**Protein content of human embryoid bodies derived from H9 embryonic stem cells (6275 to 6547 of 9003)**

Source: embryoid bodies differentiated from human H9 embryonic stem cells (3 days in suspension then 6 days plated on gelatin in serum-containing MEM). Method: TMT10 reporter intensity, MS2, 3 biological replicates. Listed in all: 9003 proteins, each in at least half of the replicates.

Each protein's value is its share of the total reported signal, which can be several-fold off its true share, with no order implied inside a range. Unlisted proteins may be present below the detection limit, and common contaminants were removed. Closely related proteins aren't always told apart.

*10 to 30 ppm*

| gene | description |
| --- | --- |
| A0A1P0AZG4 |  |
| AASDH | Beta-alanine-activating enzyme |
| ABITRAM | Protein Abitram |
| ADAM15 | Disintegrin and metalloproteinase domain-containing protein 15 |
| ADCY9 | Adenylate cyclase type 9 |
| AK5 | Adenylate kinase isoenzyme 5 |
| ALDH1A2 | Retinal dehydrogenase 2 |
| ALDOB | Fructose-bisphosphate aldolase B |
| ALG11 | GDP-Man:Man(3)GlcNAc(2)-PP-Dol alpha-1,2-mannosyltransferase |
| ARID4A | AT-rich interactive domain-containing protein 4A |
| ARSA | Arylsulfatase A |
| ATG101 | Autophagy-related protein 101 |
| ATG14 | Beclin 1-associated autophagy-related key regulator |
| ATP11B | Phospholipid-transporting ATPase IF |
| BBS9 | Protein PTHB1 |
| BMPR1A | Bone morphogenetic protein receptor type-1A |
| BOD1 | Biorientation of chromosomes in cell division protein 1 |
| BORCS6 | BLOC-1-related complex subunit 6 |
| C12orf57 | Protein C10 |
| C18orf21 | UPF0711 protein C18orf21 |
| CACNB3 | Voltage-dependent L-type calcium channel subunit beta-3 |
| CADM2 | Cell adhesion molecule 2 |
| CCDC8 | Coiled-coil domain-containing protein 8 |
| CCDC82 | Coiled-coil domain-containing protein 82 |
| CCNT2 | Cyclin-T2 |
| CDC37L1 | Hsp90 co-chaperone Cdc37-like 1 |
| CEBPB | CCAAT/enhancer-binding protein beta |
| CENPK | Centromere protein K |
| CENPU | Centromere protein U |
| CEP162 | Centrosomal protein of 162 kDa |
| CHD9 | Chromodomain-helicase-DNA-binding protein 9 |
| CHFR | E3 ubiquitin-protein ligase CHFR |
| CIAO2B | Cytosolic iron-sulfur assembly component 2B |
| CLEC19A | C-type lectin domain family 19 member A |
| CLPTM1L | Lipid scramblase CLPTM1L |
| CNNM2 | Metal transporter CNNM2 |
| CNOT6 | CCR4-NOT transcription complex subunit 6 |
| CNOT6L | CCR4-NOT transcription complex subunit 6-like |
| CNOT7 | CCR4-NOT transcription complex subunit 7 |
| COLGALT2 | Procollagen galactosyltransferase 2 |
| CPAP | Centrosomal P4.1-associated protein |
| CRELD2 | Protein disulfide isomerase CRELD2 |
| CSPP1 | Centrosome and spindle pole-associated protein 1 |
| CTU1 | Cytoplasmic tRNA 2-thiolation protein 1 |
| CXorf38 | Uncharacterized protein CXorf38 |
| DBF4 | Protein DBF4 homolog A |
| DENND11 | DENN domain-containing protein 11 |
| DENND3 | DENN domain-containing protein 3 |
| DENND5B | DENN domain-containing protein 5B |
| DMAC1 | Distal membrane-arm assembly complex protein 1 |
| DNAJC25 | DnaJ homolog subfamily C member 25 |
| DOCK3 | Dedicator of cytokinesis protein 3 |
| DPY19L4 | Probable C-mannosyltransferase DPY19L4 |
| DTWD1 | tRNA-uridine aminocarboxypropyltransferase 1 |
| DUSP11 | RNA/RNP complex-1-interacting phosphatase |
| DVL1/DVL1P1 | Segment polarity protein dishevelled homolog DVL-1 |
| DZIP1 | Cilium assembly protein DZIP1 |
| EBAG9 | Receptor-binding cancer antigen expressed on SiSo cells |
| EEIG2 | EEIG family member 2 |
| EFEMP2 | EGF-containing fibulin-like extracellular matrix protein 2 |
| ELL | RNA polymerase II elongation factor ELL |
| ELN | Elastin |
| ENDOG | Endonuclease G, mitochondrial |
| ERCC1 | DNA excision repair protein ERCC-1 |
| ERGIC2 | Endoplasmic reticulum-Golgi intermediate compartment protein 2 |
| ERVK3-1 | Endogenous retrovirus group K3 member 1 |
| FAAP100 | Fanconi anemia core complex-associated protein 100 |
| FAM210A | Protein FAM210A |
| FAM222B | Protein FAM222B |
| FAT4 | Protocadherin Fat 4 |
| FBXL19 | F-box/LRR-repeat protein 19 |
| FBXL20 | F-box/LRR-repeat protein 20 |
| FCHSD1 | F-BAR and double SH3 domains protein 1 |
| FIZ1 | Flt3-interacting zinc finger protein 1 |
| FKRP | Ribitol 5-phosphate transferase FKRP |
| FOXO3 | Forkhead box protein O3 |
| FSAF1 | 40S small subunit processome assembly factor 1 |
| GAS1 | Growth arrest-specific protein 1 |
| GATAD1 | GATA zinc finger domain-containing protein 1 |
| GFER | FAD-linked sulfhydryl oxidase ALR |
| GGA3 | ADP-ribosylation factor-binding protein GGA3 |
| GGACT | Gamma-glutamylaminecyclotransferase |
| GGT1/GGT3P/GGT2P | Glutathione hydrolase 1 proenzyme |
| GLI3 | Transcriptional activator GLI3 |
| GMIP | GEM-interacting protein |
| GNAZ | Guanine nucleotide-binding protein G(z) subunit alpha |
| GORAB | RAB6-interacting golgin |
| GPAT4 | Glycerol-3-phosphate acyltransferase 4 |
| GPN2 | GPN-loop GTPase 2 |
| GREB1 | Protein GREB1 |
| GRK6 | G protein-coupled receptor kinase 6 |
| GTPBP8 | GTP-binding protein 8 |
| HDAC5 | Histone deacetylase 5 |
| HDAC8 | Histone deacetylase 8 |
| HECA | Headcase protein homolog |
| HINT3 | Adenosine 5'-monophosphoramidase HINT3 |
| HPDL | 4-hydroxyphenylpyruvate dioxygenase-like protein |
| HSPA12A | Heat shock 70 kDa protein 12A |
| HVCN1 | Voltage-gated hydrogen channel 1 |
| ICMT | Protein-S-isoprenylcysteine O-methyltransferase |
| IFRD2 | Interferon-related developmental regulator 2 |
| IGDCC4 | Immunoglobulin superfamily DCC subclass member 4 |
| IGLON5 | IgLON family member 5 |
| IRS2 | Insulin receptor substrate 2 |
| ITFG2 | KICSTOR complex protein ITFG2 |
| ITGB1BP1 | Integrin beta-1-binding protein 1 |
| JAGN1 | Protein jagunal homolog 1 |
| KAZN | Kazrin |
| KCMF1 | E3 ubiquitin-protein ligase KCMF1 |
| KCTD9 | BTB/POZ domain-containing protein KCTD9 |
| KIF16B | Kinesin-like protein KIF16B |
| KIF21B | Kinesin-like protein KIF21B |
| KIF3C | Kinesin-like protein KIF3C |
| KLHL25 | Kelch-like protein 25 |
| KLHL3 | Kelch-like protein 3 |
| LARGE2 | Xylosyl- and glucuronyltransferase LARGE2 |
| LATS1 | Serine/threonine-protein kinase LATS1 |
| LCK | Tyrosine-protein kinase Lck |
| LGR4 | Leucine-rich repeat-containing G-protein coupled receptor 4 |
| LHX5/LHX1 | LIM/homeobox protein Lhx5 |
| LIG4 | DNA ligase 4 |
| LIX1L | LIX1-like protein |
| LOXL3 | Lysyl oxidase homolog 3 |
| LRG1 | Leucine-rich alpha-2-glycoprotein |
| LYSMD3 | LysM and putative peptidoglycan-binding domain-containing protein 3 |
| MAGI2 | Membrane-associated guanylate kinase, WW and PDZ domain-containing protein 2 |
| MED11 | Mediator of RNA polymerase II transcription subunit 11 |
| METTL15 | 12S rRNA N(4)-cytidine methyltransferase METTL15 |
| METTL9 | Protein-L-histidine N-pros-methyltransferase |
| MIPOL1 | Mirror-image polydactyly gene 1 protein |
| MKKS | Alternative protein MKKS |
| MLST8 | Target of rapamycin complex subunit LST8 |
| MMP15 | Matrix metalloproteinase-15 |
| MOCS3 | Adenylyltransferase and sulfurtransferase MOCS3 |
| MON1B | Vacuolar fusion protein MON1 homolog B |
| MORC4 | MORC family CW-type zinc finger protein 4 |
| MPDU1 | Mannose-P-dolichol utilization defect 1 protein |
| MPV17L2 | Mpv17-like protein 2 |
| MRFAP1 | MORF4 family-associated protein 1 |
| MRPL30 | Large ribosomal subunit protein uL30m |
| MRPL55 | Large ribosomal subunit protein mL55 |
| MRPS11 | Small ribosomal subunit protein uS11m |
| MSANTD2 | Myb/SANT-like DNA-binding domain-containing protein 2 |
| MT-ND5 | NADH-ubiquinone oxidoreductase chain 5 |
| MTERF4 | Transcription termination factor 4, mitochondrial |
| MTG2 | Mitochondrial ribosome-associated GTPase 2 |
| MTMR10 | Myotubularin-related protein 10 |
| MVB12B | Multivesicular body subunit 12B |
| MYADM | Myeloid-associated differentiation marker |
| MYCN | N-myc proto-oncogene protein |
| MYL3 | Myosin light chain 3 |
| MYO19 | Unconventional myosin-XIX |
| NBR1 | Next to BRCA1 gene 1 protein |
| NCOA3 | Nuclear receptor coactivator 3 |
| NDRG4 | Protein NDRG4 |
| NDUFA3 | NADH dehydrogenase [ubiquinone] 1 alpha subcomplex subunit 3 |
| NEBL | Nebulette |
| NECTIN3 | Nectin-3 |
| NEIL2 | Endonuclease 8-like 2 |
| NFASC | Neurofascin |
| NFATC1 | Nuclear factor of activated T-cells, cytoplasmic 1 |
| NFIC | Nuclear factor 1 C-type |
| NGFR | Tumor necrosis factor receptor superfamily member 16 |
| NHLRC3 | NHL repeat-containing protein 3 |
| NHSL1 | NHS-like protein 1 |
| NSUN4 | 5-cytosine rRNA methyltransferase NSUN4 |
| NTAN1 | Protein N-terminal asparagine amidohydrolase |
| NXT1 | NTF2-related export protein 1 |
| OIP5 | Protein Mis18-beta |
| OSBPL5 | Oxysterol-binding protein-related protein 5 |
| PDE6D | Retinal rod rhodopsin-sensitive cGMP 3',5'-cyclic phosphodiesterase subunit delta |
| PET100 | Protein PET100 homolog, mitochondrial |
| PHAF1 | Phagosome assembly factor 1 |
| PHF12 | PHD finger protein 12 |
| PHKA2 | Phosphorylase b kinase regulatory subunit alpha, liver isoform |
| PI4K2B | Phosphatidylinositol 4-kinase type 2-beta |
| PIK3CA | Phosphatidylinositol 4,5-bisphosphate 3-kinase catalytic subunit alpha isoform |
| PISD | Phosphatidylserine decarboxylase proenzyme, mitochondrial |
| PKP3 | Plakophilin-3 |
| PLCD3 | 1-phosphatidylinositol 4,5-bisphosphate phosphodiesterase delta-3 |
| PNKD | Probable thioesterase PNKD |
| POLR2M | DNA-directed RNA polymerase II subunit GRINL1A |
| POSTN | Periostin |
| PPP1R11 | E3 ubiquitin-protein ligase PPP1R11 |
| PPP1R1A | Protein phosphatase 1 regulatory subunit 1A |
| PPP1R37 | Protein phosphatase 1 regulatory subunit 37 |
| PPP2R2D | Serine/threonine-protein phosphatase 2A 55 kDa regulatory subunit B delta isoform |
| PPP4R4 | Serine/threonine-protein phosphatase 4 regulatory subunit 4 |
| PRKD1 | Serine/threonine-protein kinase D1 |
| PRXL2B | Prostamide/prostaglandin F synthase |
| PUS7L | Pseudouridylate synthase PUS7L |
| R3HCC1L | Coiled-coil domain-containing protein R3HCC1L |
| RAB3C | Ras-related protein Rab-3C |
| RAP1A | Ras-related protein Rap-1A |
| REEP4 | Receptor expression-enhancing protein 4 |
| RGL2 | Ral guanine nucleotide dissociation stimulator-like 2 |
| RNF126 | E3 ubiquitin-protein ligase RNF126 |
| RNF181 | E3 ubiquitin-protein ligase RNF181 |
| RNF34 | E3 ubiquitin-protein ligase RNF34 |
| RNPC3 | RNA-binding region-containing protein 3 |
| RPUSD3 | Mitochondrial mRNA pseudouridine synthase RPUSD3 |
| RRAGA/RRAGB | Ras-related GTP-binding protein A |
| RTN2 | Reticulon-2 |
| SAV1 | Protein salvador homolog 1 |
| SCLT1 | Sodium channel and clathrin linker 1 |
| SCRN2 | Secernin-2 |
| SCRN3 | Secernin-3 |
| SDCCAG8 | Serologically defined colon cancer antigen 8 |
| SEC11C | Signal peptidase complex catalytic subunit SEC11C |
| SELENOI | Ethanolaminephosphotransferase 1 |
| SEMA4B | Semaphorin-4B |
| SEPHS2 | Selenide, water dikinase 2 |
| SHKBP1 | SH3KBP1-binding protein 1 |
| SLC17A5 | Sialin |
| SLC30A5 | Proton-coupled zinc antiporter SLC30A5 |
| SLC35B3 | Adenosine 3'-phospho 5'-phosphosulfate transporter 2 |
| SLC35E1 | Solute carrier family 35 member E1 |
| SMAD1 | Mothers against decapentaplegic homolog 1 |
| SMIM12 | Small integral membrane protein 12 |
| SMPD1 | Sphingomyelin phosphodiesterase |
| SMYD4 | Protein-lysine N-methyltransferase SMYD4 |
| SPINDOC | Spindlin interactor and repressor of chromatin-binding protein |
| SPOUT1 | 28S rRNA (uridine-N(3))-methyltransferase |
| SPRYD7 | SPRY domain-containing protein 7 |
| SSH1 | Protein phosphatase Slingshot homolog 1 |
| ST6GAL1 | Beta-galactoside alpha-2,6-sialyltransferase 1 |
| SURF1 | Surfeit locus protein 1 |
| SYN1 | Synapsin-1 |
| SYNC | Syncoilin |
| SYNJ1 | Synaptojanin-1 |
| TADA3 | Transcriptional adapter 3 |
| TAF1C | TATA box-binding protein-associated factor RNA polymerase I subunit C |
| TAP2 | Antigen peptide transporter 2 |
| TCTN3 | Tectonic-3 |
| TDG | G/T mismatch-specific thymine DNA glycosylase |
| TEAD4 | Transcriptional enhancer factor TEF-3 |
| THBS4 | Thrombospondin-4 |
| TMEM11 | Transmembrane protein 11, mitochondrial |
| TMEM115 | Transmembrane protein 115 |
| TMEM223 | Transmembrane protein 223 |
| TMEM237 | Transmembrane protein 237 |
| TMEM65 | Transmembrane protein 65 |
| TMEM68 | DGAT1/2-independent enzyme synthesizing storage lipids |
| TMEM97 | Sigma intracellular receptor 2 |
| TNFAIP2 | Tumor necrosis factor alpha-induced protein 2 |
| TOM1L1 | TOM1-like protein 1 |
| TRAF3IP1 | TRAF3-interacting protein 1 |
| TRAF6 | TNF receptor-associated factor 6 |
| TRIM37 | E3 ubiquitin-protein ligase TRIM37 |
| TSEN15 | tRNA-splicing endonuclease subunit Sen15 |
| TSPO | Translocator protein |
| TSPYL1 | Testis-specific Y-encoded-like protein 1 |
| TSR3 | 18S rRNA aminocarboxypropyltransferase |
| TTC3 | E3 ubiquitin-protein ligase TTC3 |
| TTC39C | Tetratricopeptide repeat protein 39C |
| TXNL4B | Thioredoxin-like protein 4B |
| UBAC1 | Ubiquitin-associated domain-containing protein 1 |
| UBN1 | Ubinuclein-1 |
| VAMP5 | Vesicle-associated membrane protein 5 |
| VAMP8 | Vesicle-associated membrane protein 8 |
| VAV1 | Proto-oncogene vav |
| VPS26C | Vacuolar protein sorting-associated protein 26C |
| WDR24 | GATOR2 complex protein WDR24 |
| WDR47 | WD repeat-containing protein 47 |
| WDR81 | WD repeat-containing protein 81 |
| WFIKKN1 | WAP, Kazal, immunoglobulin, Kunitz and NTR domain-containing protein 1 |
| XIRP2 | Xin actin-binding repeat-containing protein 2 |
| YIF1A | Protein YIF1A |
| ZFPL1 | Zinc finger protein-like 1 |
| ZNF195 | Zinc finger protein 195 |
| ZNF600 | Zinc finger protein 600 |
| ZNF740 | Zinc finger protein 740 |
| ZNF85 | Zinc finger protein 85 |